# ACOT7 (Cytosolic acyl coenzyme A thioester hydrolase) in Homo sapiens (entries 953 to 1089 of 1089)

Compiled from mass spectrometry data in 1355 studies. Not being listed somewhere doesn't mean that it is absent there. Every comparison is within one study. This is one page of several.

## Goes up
• M2a vs M1 polarization, both in 2D culture, in human macrophages cultured on type I collagen: 3x (n=2)
• palbociclib (7 days) vs DMSO, in serum-containing medium, in human MDA-MB-231 breast cancer cells: 1.4x (n=2)
• palbociclib (7 days) vs DMSO, serum-free medium for the last 24 h, in human MDA-MB-231 breast cancer cells: 1.5x (n=3)
• palbociclib (7 days) vs DMSO, in serum-free culture medium of human MDA-MB-231 breast cancer cells: 1.3x (n=3)
• Plasmax vs DMEM culture medium, in human MDA-MB-231BR breast cancer cells: quantified only in Plasmax (n=3)
• differentiation time point 10 vs time point 1, in human iPSC-derived patterned motor neurons: 2.4x (n=2)
• PC3 prostate cancer cells vs benign RWPE-1 cells, both in MEM, in human PC3 prostate cancer cells vs human RWPE-1 benign prostate epithelial cells: 2.5x (n=3)
• signet ring carcinoma cells vs non-cancerous epithelial cells, in laser-microdissected cells from formalin-fixed prostate tissue of a patient with signet ring cell carcinoma: 7.3x (n=3)
• 48 h after enzymatic dissociation vs undissociated monolayer, in human induced pluripotent stem cell-derived retinal pigment epithelium monolayers: 2.1x (n=3)
• enlarged cells vs contact-inhibited cells, both in palbociclib for 6 days, in human RPE1 cells arrested in G1 with palbociclib: 1.6x (n=3)
• FLCN knockout vs FLCN wild-type, in human RPTEC/TERT1 renal proximal tubular epithelial cells: 1.8x (n=3)
• MZ1-resistant vs parental, in human SUM159 breast cancer cells: 2.4x (n=4)
• M2-like polarization (IL-4 + IL-13) vs M0 macrophages, in PMA-differentiated human THP-1 macrophages: 1.5x (n=3)
• type B3 thymoma vs type A thymoma, in human thymus tissue: 4.3x (n=5)
• reconditioning with whole blood vs decellularized, in tissue-engineered human veins: 1.9x (n=15)

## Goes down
• 22Rv1 prostate cancer cells vs benign RWPE-1 cells, both in MEM, in human 22Rv1 prostate cancer cells vs human RWPE-1 benign prostate epithelial cells: 1.6x (n=3)
• TGF-β1 (2 ng/ml, days 7-13) vs untreated, both at day 13, in primary human alveolar type 2 epithelial cells cultured in decellularized human lung slices (newly synthesized proteins): 1.8x (n=4)
• osteogenic induction for 14 days vs growth medium (day 0), mock control cells, in human ASC/TERT1 adipose-derived mesenchymal stem cells carrying an empty vector: 2x (n=3)
• osteogenic induction for 14 days vs growth medium (day 0), control shRNA cells, in human ASC/TERT1 adipose-derived mesenchymal stem cells carrying a control shRNA vector: 1.8x (n=3)
• HIV-1 and SARS-CoV-2 co-infection vs mock, in primary human brain astrocytes cultured from healthy cortical tissue: 1.4x (n=3)
• BT-549 triple-negative breast cancer cells vs non-tumorigenic MCF-10A cells, in human BT-549 breast cancer cells vs human MCF-10A breast epithelial cells: 2.2x (n=9)
• strain S421 supernatant (dilution b) vs BHI medium control, in culture medium of differentiated human Caco-2 cells: 2.1x (n=4)
• hESC-macrophage engraftment vs no macrophages, day 14, in engineered cardiac microtissues from human embryonic stem cell-derived cardiomyocytes and fibroblasts: 1.6x (n=9)
• conversion into adipocyte-like cells vs non-converted fibroblasts, in normal human dermal fibroblasts cultured in vitro: 2.3x (n=6)
• 30 days of differentiation vs undifferentiated stem cells, in human neocortex-derived neuroepithelial stem cell cultures: 2.2x (n=3)
• 60 days of differentiation vs undifferentiated stem cells, in human neocortex-derived neuroepithelial stem cell cultures: 2.4x (n=3)
• 90 days of differentiation vs undifferentiated stem cells, in human neocortex-derived neuroepithelial stem cell cultures: 2.3x (n=3)
• 120 days of differentiation vs undifferentiated stem cells, in human neocortex-derived neuroepithelial stem cell cultures: 4x (n=2)
• embryoid body differentiation vs undifferentiated stem cells, in embryoid bodies differentiated from human HS980 embryonic stem cells vs human HS980 embryonic stem cells: 1.5x (n=3)
• day 12 of hepatogenic differentiation vs day 0 undifferentiated, in human induced pluripotent stem cells undergoing hepatogenic differentiation: 3x (n=4)
• day 12 of HC3X differentiation vs day 0 undifferentiated, in human induced pluripotent stem cells undergoing hepatogenic differentiation: 5.2x (n=4)
• day 20 of HC3X differentiation vs day 0 undifferentiated, in human induced pluripotent stem cells undergoing hepatogenic differentiation: 5.5x (n=4)
• MG132 (from 2 h after infection) vs no MG132, in vaccinia virus infection at 12 h, in human HFFF-TERT fibroblasts: 1.3x (n=3)
• day 7 vs day 0 of differentiation, in human imBMEP-A immortalized bone marrow erythroid progenitor cells: 1.7x (n=8)
• induced hepatocytes vs iPSCs, both control, in induced hepatocytes differentiated from human iPSCs in culture vs human induced pluripotent stem cells: 3.3x (n=5)
• day 2 vs day 0 of neuronal differentiation, in H9 human embryonic stem cells differentiating into induced neurons by NGN2 induction: 1.3x (n=2)
• day 4 vs day 0 of neuronal differentiation, in H9 human embryonic stem cells differentiating into induced neurons by NGN2 induction: 1.6x (n=2)
• day 6 vs day 0 of neuronal differentiation, in H9 human embryonic stem cells differentiating into induced neurons by NGN2 induction: 1.4x (n=2)
• day 60 vs day 5 of maturation, wild type, in human iPSC-derived cardiomyocytes: 4.3x (n=3)
• day 17 of differentiation vs day 0, in human induced pluripotent stem cells differentiated into keratinocytes in culture: 2.1x (n=5)
• day 4 of differentiation vs day 0 iPSCs, in human Ff-I01 iPSCs differentiated into hepatocyte-like cells in 2D culture: 1.5x (n=2)
• day 7 of differentiation vs day 0 iPSCs, in human Ff-I01 iPSCs differentiated into hepatocyte-like cells in 2D culture: 3.7x (n=3)
• day 9 of differentiation vs day 0 iPSCs, in human Ff-I01 iPSCs differentiated into hepatocyte-like cells in 2D culture: 4.3x (n=3)
• day 11 of differentiation vs day 0 iPSCs, in human Ff-I01 iPSCs differentiated into hepatocyte-like cells in 2D culture: 6.1x (n=3); this study has 3 more such comparisons
• apical-out suspension culture vs Matrigel culture, both in differentiation medium for 6 days, in human jejunal enteroids derived from adult stem cells: 2.3x (n=4)
• chronic BRAF-inhibitor resistant vs parental, both DMSO-treated, in human K029A melanoma cells: 1.4x (n=3)
• PMA vs untreated, in SNORD127-inactivated cells, in human K562 cells with SNORD127 gene inactivated: 1.6x (n=3)
• LNCaP prostate cancer cells vs benign RWPE-1 cells, both in MEM, in human LNCaP prostate cancer cells vs human RWPE-1 benign prostate epithelial cells: 1.7x (n=3)
• doxycycline-induced EWSR1-FLI1 knockdown vs untreated, in human MHH-ES-1 Ewing sarcoma cells with doxycycline-inducible EWSR1-FLI1 shRNA: 1.6x (n=3)
• day 10 vs day 1 of differentiation, without IGF1, in primary human myotubes differentiated in culture from skeletal muscle myoblasts in serum-free medium: 2.2x (n=4)
• day 10 vs day 1 of differentiation, with IGF1, in primary human myotubes differentiated in culture from skeletal muscle myoblasts in serum-free medium: 1.6x (n=4)
• HPV8-E7 wild type vs empty vector, in culture supernatant of human N/TERT keratinocytes grown on fibronectin: quantified only in empty vector (n=6)
• long-term zinc treatment vs untreated, in human PC-3 prostate cancer cells: 1.8x (n=3)
• day 3 vs day 0 of neuronal induction, 2D culture, in human ReNcell neural stem cells differentiated into neurons: 1.4x (n=2)
• day 8 vs day 0 of neuronal induction, 2D culture, in human ReNcell neural stem cells differentiated into neurons: 1.9x (n=2)
• day 18 vs day 0 of neuronal induction, 2D culture, in human ReNcell neural stem cells differentiated into neurons: 2.4x (n=2)
• day 3 vs day 0 of neuronal induction, 3D culture, in human ReNcell neural stem cells differentiated into neurons: 1.3x (n=2); this study has 2 more such comparisons
• FB23-2 (8 µM, 24 h) vs DMSO, in patient-derived SU-DIPGXIII diffuse midline glioma cells: 1.7x (n=3)
• oxaliplatin vs untreated, both with OGT knockdown, in human SW620 colorectal cancer cells: 2.2x (n=3)
• SW620 vs SW480 cells, in human SW620 colorectal adenocarcinoma cells vs human SW480 colorectal adenocarcinoma cells: 1.5x (n=3)
• Sertoli cell only syndrome vs obstructive azoospermia with normal spermatogenesis, in formalin-fixed paraffin-embedded testis biopsies from men with azoospermia: 2.6x (n=9)
• TNF plus cycloheximide (24 h) vs before treatment, in culture supernatant of human THP-1 cells: 1.6x (n=4)
• PMA-differentiated M0 macrophages vs undifferentiated THP-1 monocytes, in PMA-differentiated human THP-1 macrophages vs human THP-1 cells: 2.6x (n=3)
• cMyc transformation vs hTERT/SV40 immortalized cells, in human TIG-3 diploid fibroblast lines: 1.8x (n=4)
• H-RAS G12V transformation vs hTERT/SV40 immortalized cells, in human TIG-3 diploid fibroblast lines: 1.6x (n=4)
• c-Myc transformation vs hTERT/SV40 immortalized cells, in human TIG-3 diploid fibroblasts and derived cell lines: 1.7x (n=4)
• H-RAS G12V transformation vs hTERT/SV40 immortalized cells, in human TIG-3 diploid fibroblasts and derived cell lines: 1.5x (n=4)
• etoposide-resistant WERI-ETOR vs parental WERI-RB1, in human WERI-RB1 retinoblastoma cells: 1.6x (n=5)

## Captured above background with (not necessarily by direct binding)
• HA-SARS-CoV-2 ORF3 pull-down vs control pull-down, in anti-HA pull-downs from human A549 cells expressing HA-tagged viral proteins: 4x (n=4)
• ATP5A pull-down vs mitochondrial-targeted control, empty vector, DMSO, in streptavidin pull-downs of mitochondrial fractions from human cultured cells expressing TurboID (BF) fusions: 2.3x (n=3)
• anti-p110alpha pull-down vs IgG control, in immunoprecipitates from human EFE184 endometrial cancer cells: quantified only in p110alpha IP (n=3)
• UXT BioID vs EGFP BioID, starvation, in streptavidin pull-downs of BioID-labelled proteins from human Flp-In T-REx 293 cells: 2.3x (n=3)
• BirA-ADAR1 p110 vs BirA-GFP, untreated, in BioID proximity-labeling pull-downs from human Flp-In T-REx 293 cells: quantified only in p110 untreated (n=3)
• BirA-ADAR1 p110 vs BirA-GFP, both interferon alpha 2a treated, in BioID proximity-labeling pull-downs from human Flp-In T-REx 293 cells: quantified only in p110 IFN (n=3)
• BirA-ADAR1 p110 EAA mutant vs BirA-GFP, untreated, in BioID proximity-labeling pull-downs from human Flp-In T-REx 293 cells: quantified only in p110 EAA untreated (n=3)
• BirA-ADAR1 p110 EAA mutant vs BirA-GFP, both interferon alpha 2a treated, in BioID proximity-labeling pull-downs from human Flp-In T-REx 293 cells: quantified only in p110 EAA IFN (n=3)
• HA-ALR pull-down vs mock pull-down, in anti-HA immunoprecipitates from human HEK293 Flp-In T-REx cells lysed under native conditions: quantified only in ALR-HA (n=4)
• Strep-Nsp8 (with Nsp7) pull-down vs mock-transfected control pull-down, in Strep pull-downs from human HEK293T cells: 2.3x (n=3)
• SFB-FAM134B pull-down vs SFB-empty pull-down, both with non-targeting siRNA, in pull-downs of SFB-tagged proteins from human HEK293T cells: 2.3x (n=3)
• PRICKLE2 miniTurboID vs miniTurboID alone, in streptavidin pull-downs of biotinylated proteins from human HEK293 T-REx cells expressing miniTurboID-V5: 3.5x (n=5)
• anti-FUS IP vs anti-Flag control IP, FUS P525L mutant, arsenite-stressed, in immunoprecipitates from human induced pluripotent stem cells: quantified only in P525L arsenite FUS IP (n=3)
• NEK5-BioID pull-down vs empty-vector BioID, in streptavidin pull-downs of biotinylated proteins from human MCF-10A breast epithelial cells stably expressing BioID fusions: quantified only in NEK5-BioID (n=3)
• IFNAR1-TurboID vs Lyn11-GFP-TurboID, no IFN-α2, in streptavidin pull-downs of biotinylated proteins from human MRC-5/hTERT lung fibroblasts expressing TurboID fusions: 4.1x (n=2)
• probe 12 pull-down vs DMSO, in streptavidin pull-downs from human RAMOS cells labelled in cells with an alkyne probe: 8.9x (n=3)
• Env BioID vs negative control, in BioID proximity-labelled proteins from human T-REx HEK293 cells: 3.8x (n=4)
• NS2A BioID vs negative control, in BioID proximity-labelled proteins from human T-REx HEK293 cells: 4.5x (n=3)
• NS4A BioID vs negative control, in BioID proximity-labelled proteins from human T-REx HEK293 cells: 3.6x (n=4)
• NS4B BioID vs negative control, in BioID proximity-labelled proteins from human T-REx HEK293 cells: 4.9x (n=4)
• G3BP1-APEX vs NES-APEX pull-down, both with DMSO and arsenate stress, in streptavidin pull-downs of APEX-biotinylated proteins from tetracycline-induced human U2OS cells under sodium arsenate stress: quantified only in G3BP1-APEX DMSO (n=3)
• biotin-labelled surface pull-down vs no-biotin control, in surface-biotinylated proteins from human U-87 MG glioblastoma cells: quantified only in U87 biotin (n=3)

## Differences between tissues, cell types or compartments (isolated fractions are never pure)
• embryonal carcinoma cells vs foreskin fibroblasts, in Homo sapiens: 3.1x higher (n=3)
• density fraction 4 (endo-lysosomal-enriched EVs) vs fraction 1 (plasma membrane-enriched EVs), in extracellular vesicles isolated by density gradient from postmortem brain tissue of individuals with Alzheimer's disease: 1.6x lower (n=8)
• immune-enriched vs tumor-enriched cellular neighborhood, in archival FFPE triple-negative breast cancer tissue, laser-microdissected cellular neighborhoods: 1.6x higher (n=4)
• P1 subpopulation vs unfractionated bulk sEVs, in Homo sapiens cardiac progenitor cells extracellular vesicles: 1.5x lower (n=4)
• nucleus vs cytosol, resting cells, in Homo sapiens CD4+ T cells: 4x lower (n=3)
• membrane/organelle fraction vs cytosol, resting cells, in Homo sapiens CD4+ T cells: 2.8x lower (n=3)
• isolated cerebral vessels vs bulk cortical tissue, in cortical brain tissue of healthy adult humans: 17x lower (n=4)
• DCX-YFP high vs DCX-YFP negative cells, time point 1, in FACS-sorted cells from human cerebral organoids carrying a DCX-YFP reporter: 2.7x higher (n=3)
• DCX-YFP positive vs negative cells, time point 2, in FACS-sorted cells from human cerebral organoids carrying a DCX-YFP reporter: 3.6x higher (n=3)
• cortical plate vs ventricular zone, in microdissected layers of human developing neocortex: 2.7x higher (n=4, technical repeats)
• nucleus vs cytoplasm in mock-infected cells, in Homo sapiens cultured cells: 17x lower (n=4)
• cultured fibroblasts vs cultured keratinocytes, in Homo sapiens: 2.6x lower (n=5)
• supermeres vs extracellular vesicle pellet, 3D culture, in conditioned medium of human DiFi colorectal cancer cells: 9.1x lower (n=3)
• epithelium overlying fibroblastic foci vs IPF alveoli, in laser-capture microdissected formalin-fixed lung tissue from humans: 1.9x lower (n=11)
• FOXJ1-positive vs FOXJ1-negative epithelium, in laser-microdissected epithelial cells from human fallopian tube lesions and high-grade serous carcinoma: 1.7x lower (n=25)
• fibroblasts vs embryonic stem cells, in Homo sapiens: 2.4x lower (n=3)
• fibroblastic foci vs IPF alveoli, in laser-capture microdissected formalin-fixed lung tissue from humans: 6.3x lower (n=12)
• fibroblasts vs iPSCs, in Homo sapiens: 1.3x lower (n=3)
• nuclear vs cytoplasmic fraction, mock-infected, in Homo sapiens foreskin fibroblasts: 6.8x lower (n=3)
• HCT116 vs HCT15 cells, both with BSA vehicle, in Homo sapiens: 1.6x higher (n=6)
• nuclear fraction vs cytoplasmic fraction, in Homo sapiens HEK293F cells: 8.1x lower (n=4)
• microsomes vs cell lysate, in human HEK293T cells expressing cleavable epitope-tagged SEC61b: 1.3x lower (n=3)
• hepatic stellate cells vs hepatocytes, in Homo sapiens: 46x higher (n=3)
• HepG2 cells vs PH5CH hepatocytes, in Homo sapiens: 1.7x lower (n=3)
• HT-29 cells vs iPSCs, in Homo sapiens: 1.6x lower (n=3)
• hiPS cells vs HEK293 cells, both carrying inducible KRAB-dCas9, in Homo sapiens: 2.5x higher (n=3)
• KURAMOCHI vs OVSAHO cells, in Homo sapiens: 2.1x higher (n=6)
• liver sinusoidal endothelial cells vs hepatocytes, in Homo sapiens: 38x higher (n=3)
• MCF-7 vs HEK293 cells, in Homo sapiens: 1.8x lower (n=3)
• nucleus vs whole cell input, in human neural stem cells: 3.4x lower (n=4)
• nucleus vs cytosol, in human neural stem cells: 4.4x lower (n=4)
• hSYN1::dTomato+ neurons vs SOX2::EGFP+ progenitors at day 40, in Homo sapiens: 2.1x higher (n=3)
• hSYN1::dTomato+ neurons vs SOX2::EGFP+ progenitors at day 60, in Homo sapiens: 1.7x higher (n=3)
• hSYN1::dTomato+ neurons vs SOX2::EGFP+ progenitors at day 90, in Homo sapiens: 1.6x higher (n=3)
• hSYN1::dTomato+ neurons vs SOX2::EGFP+ progenitors at day 120, in Homo sapiens: 1.6x higher (n=3)
• islets vs exocrine tissue, non-pregnant, in Homo sapiens: 1.6x higher (n=6)
• PC3 vs 22RV1 cells, both vehicle controls in full medium, in Homo sapiens: 3.2x higher (n=2)
• RKO cells vs iPSCs, in Homo sapiens: 1.6x lower (n=3)
• SCC-25 cells vs HSC-6 cells, in Homo sapiens: 1.9x higher (n=3)
• small extracellular vesicles vs cell lysate, in human SW480 colorectal cancer cells: 2.5x lower (n=3)
• large extracellular vesicles vs cell lysate, in human SW480 colorectal cancer cells: 1.6x lower (n=3)
• small extracellular vesicles vs cell lysate, in human SW620 colorectal cancer cells: 1.9x lower (n=3)
• large extracellular vesicles vs cell lysate, in human SW620 colorectal cancer cells: 1.5x lower (n=3)
• small membrane-bound remnants vs cell lysate, in human SW620 colorectal cancer cells: 1.6x lower (n=3)
• extruded nanovesicles vs whole cell lysate, in Homo sapiens trophectoderm stem cells: 27x lower (n=5)

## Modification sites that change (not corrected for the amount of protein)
• K369 ubiquitination (GlyGly-lysine) (O00154): TRAF7 knockdown vs GFP shRNA control, in human meningeal cells derived from primary cells, cultured in vitro: 4.2x lower (n=3)
• Y194 phosphorylation (O00154): Src expression vs mock, in human SW620 colon cancer cells transduced with retroviral vectors: 6.2x higher (n=2)